Title: Phospholipid species in human neuroblastoma BE(1) cells

SK-N-BE(1) is a human neuroblastoma cell line; neuroblastoma is a childhood cancer of the developing sympathetic nervous system. The study asked whether contacts between the endoplasmic reticulum and mitochondria, sites where phospholipids are handed between the two organelles, relate to multidrug resistance. Cells were grown in IMDM with 10% fetal bovine serum, and lipids were extracted by the Bligh-Dyer method and measured by reversed-phase LC-QTOF mass spectrometry in negative ion mode.

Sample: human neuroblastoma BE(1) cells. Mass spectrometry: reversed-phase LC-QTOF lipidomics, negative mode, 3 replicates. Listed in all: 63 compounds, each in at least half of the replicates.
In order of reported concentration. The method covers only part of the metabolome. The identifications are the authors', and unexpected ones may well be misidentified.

1. PC 34:1
2. PC 36:1
3. PC 36:2
4. PE 38:4
5. PC 32:1
6. PC 32:0
7. PC 34:2
8. PE 40:4
9. PC 34:0
10. PE 36:2
11. PC 36:4
12. PC 38:5
13. PE 38:3
14. PC 38:4
15. PE 34:1
16. PC 38:3
17. PC 36:3
18. PE 40:5
19. PC 40:4
20. PE 32:0
21. PC 38:6
22. PC 30:1
23. PI 38:4
24. PE 40:6
25. PC 38:2
26. LPC 16:0
27. PC 40:7
28. PE 40:7
29. PE 38:2
30. PE 36:4
31. PC 38:1
32. PI 38:3
33. PI 38:5
34. PE 36:3
35. LPC 18:1
36. PE 38:6
37. PE 34:0
38. PE 36:1
39. LPE 18:0
40. PI 38:2
41. PI 36:4
42. PE 38:5
43. PE 32:1
44. PC 42:4
45. LPE O-18:1
46. PI 40:5
47. LPE 20:0
48. PI 40:4
49. PE 38:1
50. PI 36:3
51. LPE 18:1
52. LPE O-18:2
53. PI 36:2
54. PI 34:1
55. PI 40:7
56. LPE O-20:1
57. LPE 16:0
58. LPE 20:1
59. PI 38:6
60. PI 34:2
61. PI 36:5
62. LPI 18:0
63. PI 34:3

Phosphatidylcholines lead the list, with PC 34:1, PC 36:1 and PC 36:2 on top. PE 38:4, most likely stearoyl-arachidonoyl PE, is the leading ethanolamine species and ranks fourth overall, and PI 38:4 is the top inositol lipid. The panel covers PC, PE, PI and their lyso forms, named by total carbons and double bonds.